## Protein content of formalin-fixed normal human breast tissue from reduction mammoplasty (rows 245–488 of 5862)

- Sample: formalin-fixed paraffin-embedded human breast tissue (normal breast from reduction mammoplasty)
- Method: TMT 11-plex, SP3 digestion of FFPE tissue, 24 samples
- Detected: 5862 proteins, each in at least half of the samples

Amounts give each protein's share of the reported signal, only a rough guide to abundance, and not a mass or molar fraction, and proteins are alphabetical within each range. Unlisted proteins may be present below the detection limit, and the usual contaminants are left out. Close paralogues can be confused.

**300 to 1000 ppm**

| gene name | accession | name |
| --- | --- | --- |
| A1BG | P04217 | Alpha-1B-glycoprotein |
| AARS1 | P49588 | Alanine--tRNA ligase, cytoplasmic |
| ACAA2 | P42765 | 3-ketoacyl-CoA thiolase, mitochondrial |
| ACADVL | P49748 | Very long-chain specific acyl-CoA dehydrogenase, mitochondrial |
| ACAT1 | P24752 | Acetyl-CoA acetyltransferase, mitochondrial |
| ACLY | P53396 | ATP-citrate synthase |
| ACO1 | P21399 | Cytoplasmic aconitate hydratase |
| ACO2 | Q99798 | Aconitate hydratase, mitochondrial |
| ACSL1 | P33121 | Long-chain-fatty-acid--CoA ligase 1 |
| ACTR3 | P61158 | Actin-related protein 3 |
| ADAR | P55265 | Double-stranded RNA-specific adenosine deaminase |
| ADH5 | P11766 | Alcohol dehydrogenase class-3 |
| AEBP1 | Q8IUX7 | Adipocyte enhancer-binding protein 1 |
| AHSG | P02765 | Alpha-2-HS-glycoprotein |
| AKR1A1 | P14550 | Aldo-keto reductase family 1 member A1 |
| ALDH9A1 | P49189 | 4-trimethylaminobutyraldehyde dehydrogenase |
| ANXA3 | P12429 | Annexin A3 |
| ANXA4 | P09525 | Annexin A4 |
| AP2B1 | P63010 | AP-2 complex subunit beta |
| APCS | P02743 | Serum amyloid P-component |
| APEX1 | P27695 | DNA repair nuclease/redox regulator APEX1 |
| APOD | P05090 | Apolipoprotein D |
| ARF3 | P61204 | ADP-ribosylation factor 3 |
| ARHGDIA | P52565 | Rho GDP-dissociation inhibitor 1 |
| ARPC2 | O15144 | Actin-related protein 2/3 complex subunit 2 |
| ASPH | Q12797 | Aspartyl/asparaginyl beta-hydroxylase |
| ATIC | P31939 | Bifunctional purine biosynthesis protein ATIC |
| ATP1A1 | P05023 | Sodium/potassium-transporting ATPase subunit alpha-1 |
| ATP2A2 | P16615 | Sarcoplasmic/endoplasmic reticulum calcium ATPase 2 |
| AZGP1 | P25311 | Zinc-alpha-2-glycoprotein |
| BCAP31 | P51572 | B-cell receptor-associated protein 31 |
| CA1 | P00915 | Carbonic anhydrase 1 |
| CAP1 | Q01518 | Adenylyl cyclase-associated protein 1 |
| CAPG | P40121 | Macrophage-capping protein |
| CAPN1 | P07384 | Calpain-1 catalytic subunit |
| CAPN2 | P17655 | Calpain-2 catalytic subunit |
| CAPZB | P47756 | F-actin-capping protein subunit beta |
| CAST | P20810 | Calpastatin |
| CAT | P04040 | Catalase |
| CAV1 | Q03135 | Caveolin-1 |
| CBR1 | P16152 | Carbonyl reductase [NADPH] 1 |
| CCT2 | P78371 | T-complex protein 1 subunit beta |
| CCT4 | P50991 | T-complex protein 1 subunit delta |
| CCT5 | P48643 | T-complex protein 1 subunit epsilon |
| CCT6A | P40227 | T-complex protein 1 subunit zeta |
| CCT7 | Q99832 | T-complex protein 1 subunit eta |
| CD36 | P16671 | Platelet glycoprotein 4 |
| CLU | P10909 | Clusterin |
| CNDP2 | Q96KP4 | Cytosolic non-specific dipeptidase |
| COL18A1 | P39060 | Collagen alpha-1(XVIII) chain |
| COL4A2 | P08572 | Collagen alpha-2(IV) chain |
| COL5A1 | P20908 | Collagen alpha-1(V) chain |
| COPA | P53621 | Coatomer subunit alpha |
| CORO1A | P31146 | Coronin-1A |
| COTL1 | Q14019 | Coactosin-like protein |
| CRABP2 | P29373 | Cellular retinoic acid-binding protein 2 |
| CSE1L | P55060 | Exportin-2 |
| CTNNA1 | P35221 | Catenin alpha-1 |
| CTSG | P08311 | Cathepsin G |
| CTTN | Q14247 | Src substrate cortactin |
| CYB5R3 | P00387 | NADH-cytochrome b5 reductase 3 |
| DDB1 | Q16531 | DNA damage-binding protein 1 |
| DDX1 | Q92499 | ATP-dependent RNA helicase DDX1 |
| DDX21 | Q9NR30 | Nucleolar RNA helicase 2 |
| DDX39B | Q13838 | Spliceosome RNA helicase DDX39B |
| DDX3X | O00571 | ATP-dependent RNA helicase DDX3X |
| DDX46 | Q7L014 | Probable ATP-dependent RNA helicase DDX46 |
| DDX5 | P17844 | Probable ATP-dependent RNA helicase DDX5 |
| DHX15 | O43143 | ATP-dependent RNA helicase DHX15 |
| DLD | P09622 | Dihydrolipoyl dehydrogenase, mitochondrial |
| DPYSL3 | Q14195 | Dihydropyrimidinase-related protein 3 |
| DSTN | P60981 | Destrin |
| ECH1 | Q13011 | Delta(3,5)-Delta(2,4)-dienoyl-CoA isomerase, mitochondrial |
| ECHS1 | P30084 | Enoyl-CoA hydratase, mitochondrial |
| EEF1G | P26641 | Elongation factor 1-gamma |
| EIF3CL | B5ME19 | Eukaryotic translation initiation factor 3 subunit C-like protein |
| EIF4A1 | P60842 | Eukaryotic initiation factor 4A-I |
| EPPK1 | P58107 | Epiplakin |
| ESD | P10768 | S-formylglutathione hydrolase |
| ESYT1 | Q9BSJ8 | Extended synaptotagmin-1 |
| F13A1 | P00488 | Coagulation factor XIII A chain |
| F2 | P00734 | Prothrombin |
| FBL | P22087 | rRNA 2'-O-methyltransferase fibrillarin |
| FBLN1 | P23142 | Fibulin-1 |
| FKBP4 | Q02790 | Peptidyl-prolyl cis-trans isomerase FKBP4 |
| FSCN1 | Q16658 | Fascin |
| G6PD | P11413 | Glucose-6-phosphate 1-dehydrogenase |
| GART | P22102 | Trifunctional purine biosynthetic protein adenosine-3 |
| GNAI2 | P04899 | Guanine nucleotide-binding protein G(i) subunit alpha-2 |
| GNB1 | P62873 | Guanine nucleotide-binding protein G(I)/G(S)/G(T) subunit beta-1 |
| GOT2 | P00505 | Aspartate aminotransferase, mitochondrial |
| GTF2I | P78347 | General transcription factor II-I |
| H1-10 | Q92522 | Histone H1.10 |
| H1-2 | P16403 | Histone H1.2 |
| H1-5 | P16401 | Histone H1.5 |
| H2AC20 | Q16777 | Histone H2A type 2-C |
| H2AZ2 | Q71UI9 | Histone H2A.V |
| H2BC26 | Q8N257 | Histone H2B type 3-B |
| HADH | Q16836 | Hydroxyacyl-coenzyme A dehydrogenase, mitochondrial |
| HADHB | P55084 | Trifunctional enzyme subunit beta, mitochondrial |
| HDGF | P51858 | Hepatoma-derived growth factor |
| HMGN2 | P05204 | Non-histone chromosomal protein HMG-17 |
| HMGN4 | O00479 | High mobility group nucleosome-binding domain-containing protein 4 |
| HNRNPA1 | P09651 | Heterogeneous nuclear ribonucleoprotein A1 |
| HNRNPF | P52597 | Heterogeneous nuclear ribonucleoprotein F |
| HNRNPH1 | P31943 | Heterogeneous nuclear ribonucleoprotein H |
| HNRNPR | O43390 | Heterogeneous nuclear ribonucleoprotein R |
| HNRNPUL1 | Q9BUJ2 | Heterogeneous nuclear ribonucleoprotein U-like protein 1 |
| HSPB1 | P04792 | Heat shock protein beta-1 |
| HSPE1 | P61604 | 10 kDa heat shock protein, mitochondrial |
| HUWE1 | Q7Z6Z7 | E3 ubiquitin-protein ligase HUWE1 |
| HYOU1 | Q9Y4L1 | Hypoxia up-regulated protein 1 |
| IGHV3-30-5 | P0DP03 | Immunoglobulin heavy variable 3-30-5 |
| IGHV3-7 | P01780 | Immunoglobulin heavy variable 3-7 |
| IGKV2-30 | P06310 | Immunoglobulin kappa variable 2-30 |
| ILF2 | Q12905 | Interleukin enhancer-binding factor 2 |
| IMMT | Q16891 | MICOS complex subunit MIC60 |
| ITGB1 | P05556 | Integrin beta-1 |
| ITIH1 | P19827 | Inter-alpha-trypsin inhibitor heavy chain H1 |
| ITIH2 | P19823 | Inter-alpha-trypsin inhibitor heavy chain H2 |
| ITIH4 | Q14624 | Inter-alpha-trypsin inhibitor heavy chain H4 |
| JCHAIN | P01591 | Immunoglobulin J chain |
| KCTD12 | Q96CX2 | BTB/POZ domain-containing protein KCTD12 |
| KHSRP | Q92945 | Far upstream element-binding protein 2 |
| KIF5B | P33176 | Kinesin-1 heavy chain |
| LAMB2 | P55268 | Laminin subunit beta-2 |
| LAP3 | P28838 | Cytosol aminopeptidase |
| LASP1 | Q14847 | LIM and SH3 domain protein 1 |
| LCP1 | P13796 | Plastin-2 |
| LGALS1 | P09382 | Galectin-1 |
| LIMA1 | Q9UHB6 | LIM domain and actin-binding protein 1 |
| LRP1 | Q07954 | Prolow-density lipoprotein receptor-related protein 1 |
| LRPPRC | P42704 | Leucine-rich PPR motif-containing protein, mitochondrial |
| LTA4H | P09960 | Leukotriene A-4 hydrolase |
| MACROH2A2 | Q9P0M6 | Core histone macro-H2A.2 |
| MAOB | P27338 | Amine oxidase [flavin-containing] B |
| MAP1B | P46821 | Microtubule-associated protein 1B |
| MATR3 | P43243 | Matrin-3 |
| MDH1 | P40925 | Malate dehydrogenase, cytoplasmic |
| MECP2 | P51608 | Methyl-CpG-binding protein 2 |
| MFAP4 | P55083 | Microfibril-associated glycoprotein 4 |
| MTDH | Q86UE4 | Protein LYRIC |
| MTHFD1 | P11586 | C-1-tetrahydrofolate synthase, cytoplasmic |
| MYL6 | P60660 | Myosin light polypeptide 6 |
| MYLK | Q15746 | Myosin light chain kinase, smooth muscle |
| NARS1 | O43776 | Asparagine--tRNA ligase, cytoplasmic |
| NID1 | P14543 | Nidogen-1 |
| NME2 | P22392 | Nucleoside diphosphate kinase B |
| NOLC1 | Q14978 | Nucleolar and coiled-body phosphoprotein 1 |
| NPEPPS | P55786 | Puromycin-sensitive aminopeptidase |
| OGDH | Q02218 | 2-oxoglutarate dehydrogenase complex component E1 |
| OLFML3 | Q9NRN5 | Olfactomedin-like protein 3 |
| PA2G4 | Q9UQ80 | Proliferation-associated protein 2G4 |
| PABPC1 | P11940 | Polyadenylate-binding protein 1 |
| PARK7 | Q99497 | Parkinson disease protein 7 |
| PCBP1 | Q15365 | Poly(rC)-binding protein 1 |
| PDIA6 | Q15084 | Protein disulfide-isomerase A6 |
| PEBP1 | P30086 | Phosphatidylethanolamine-binding protein 1 |
| PGAM1 | P18669 | Phosphoglycerate mutase 1 |
| PGM1 | P36871 | Phosphoglucomutase-1 |
| PGM2 | Q96G03 | Phosphopentomutase |
| PHB1 | P35232 | Prohibitin 1 |
| PHB2 | Q99623 | Prohibitin-2 |
| PHGDH | O43175 | D-3-phosphoglycerate dehydrogenase |
| PPL | O60437 | Periplakin |
| PPP2R1A | P30153 | Serine/threonine-protein phosphatase 2A 65 kDa regulatory subunit A alpha isoform |
| PRDX5 | P30044 | Peroxiredoxin-5, mitochondrial |
| PRDX6 | P30041 | Peroxiredoxin-6 |
| PRKCSH | P14314 | Glucosidase 2 subunit beta |
| PSMA1 | P25786 | Proteasome subunit alpha type-1 |
| PSMA6 | P60900 | Proteasome subunit alpha type-6 |
| PSMC2 | P35998 | 26S proteasome regulatory subunit 7 |
| PTBP1 | P26599 | Polypyrimidine tract-binding protein 1 |
| PYGL | P06737 | Glycogen phosphorylase, liver form |
| RAB1A | P62820 | Ras-related protein Rab-1A |
| RAB7A | P51149 | Ras-related protein Rab-7a |
| RAD50 | Q92878 | DNA repair protein RAD50 |
| RALY | Q9UKM9 | RNA-binding protein Raly |
| RANBP2 | P49792 | E3 SUMO-protein ligase RanBP2 |
| RAP1B | P61224 | Ras-related protein Rap-1b |
| RHOA | P61586 | Transforming protein RhoA |
| RNH1 | P13489 | Ribonuclease inhibitor |
| RPL10 | P27635 | Large ribosomal subunit protein uL16 |
| RPL10A | P62906 | Large ribosomal subunit protein uL1 |
| RPL12 | P30050 | Large ribosomal subunit protein uL11 |
| RPL14 | P50914 | Large ribosomal subunit protein eL14 |
| RPL18 | Q07020 | Large ribosomal subunit protein eL18 |
| RPL18A | Q02543 | Large ribosomal subunit protein eL20 |
| RPL23 | P62829 | Large ribosomal subunit protein uL14 |
| RPL28 | P46779 | Large ribosomal subunit protein eL28 |
| RPL32 | P62910 | Large ribosomal subunit protein eL32 |
| RPL34 | P49207 | Large ribosomal subunit protein eL34 |
| RPL5 | P46777 | Large ribosomal subunit protein uL18 |
| RPL7 | P18124 | Large ribosomal subunit protein uL30 |
| RPL8 | P62917 | Large ribosomal subunit protein uL2 |
| RPLP0 | P05388 | Large ribosomal subunit protein uL10 |
| RPN1 | P04843 | Dolichyl-diphosphooligosaccharide--protein glycosyltransferase subunit 1 |
| RPS10 | P46783 | Small ribosomal subunit protein eS10 |
| RPS11 | P62280 | Small ribosomal subunit protein uS17 |
| RPS13 | P62277 | Small ribosomal subunit protein uS15 |
| RPS15A | P62244 | Small ribosomal subunit protein uS8 |
| RPS16 | P62249 | Small ribosomal subunit protein uS9 |
| RPS18 | P62269 | Small ribosomal subunit protein uS13 |
| RPS19 | P39019 | Small ribosomal subunit protein eS19 |
| RPS25 | P62851 | Small ribosomal subunit protein eS25 |
| RPS8 | P62241 | Small ribosomal subunit protein eS8 |
| RTCB | Q9Y3I0 | RNA-splicing ligase RtcB homolog |
| RUVBL2 | Q9Y230 | RuvB-like 2 |
| SAMHD1 | Q9Y3Z3 | Deoxynucleoside triphosphate triphosphohydrolase SAMHD1 |
| SEC31A | O94979 | Protein transport protein Sec31A |
| SEPTIN2 | Q15019 | Septin-2 |
| SEPTIN7 | Q16181 | Septin-7 |
| SEPTIN9 | Q9UHD8 | Septin-9 |
| SERBP1 | Q8NC51 | SERPINE1 mRNA-binding protein 1 |
| SERPIND1 | P05546 | Heparin cofactor 2 |
| SERPINF1 | P36955 | Pigment epithelium-derived factor |
| SF3B1 | O75533 | Splicing factor 3B subunit 1 |
| SF3B2 | Q13435 | Splicing factor 3B subunit 2 |
| SF3B3 | Q15393 | Splicing factor 3B subunit 3 |
| SLC25A5 | P05141 | ADP/ATP translocase 2 |
| SMC1A | Q14683 | Structural maintenance of chromosomes protein 1A |
| SMC3 | Q9UQE7 | Structural maintenance of chromosomes protein 3 |
| SNRNP70 | P08621 | U1 small nuclear ribonucleoprotein 70 kDa |
| SNRPD2 | P62316 | Small nuclear ribonucleoprotein Sm D2 |
| ST13 | P50502 | Hsc70-interacting protein |
| STAT1 | P42224 | Signal transducer and activator of transcription 1-alpha/beta |
| SUB1 | P53999 | Activated RNA polymerase II transcriptional coactivator p15 |
| TCOF1 | Q13428 | Treacle protein |
| TCP1 | P17987 | T-complex protein 1 subunit alpha |
| THBS1 | P07996 | Thrombospondin-1 |
| THRAP3 | Q9Y2W1 | Thyroid hormone receptor-associated protein 3 |
| TNXB | P22105 | Tenascin-X |
| TOP1 | P11387 | DNA topoisomerase 1 |
| TOP2B | Q02880 | DNA topoisomerase 2-beta |
| TRIM28 | Q13263 | Transcription intermediary factor 1-beta |
| TUBB4B | P68371 | Tubulin beta-4B chain |
| TUFM | P49411 | Elongation factor Tu, mitochondrial |
| UQCRC2 | P22695 | Cytochrome b-c1 complex subunit 2, mitochondrial |
| VARS1 | P26640 | Valine--tRNA ligase |
| VCAN | P13611 | Versican core protein |
| VDAC1 | P21796 | Non-selective voltage-gated ion channel VDAC1 |
| VDAC2 | P45880 | Non-selective voltage-gated ion channel VDAC2 |
| WDR1 | O75083 | WD repeat-containing protein 1 |
| YWHAG | P61981 | 14-3-3 protein gamma |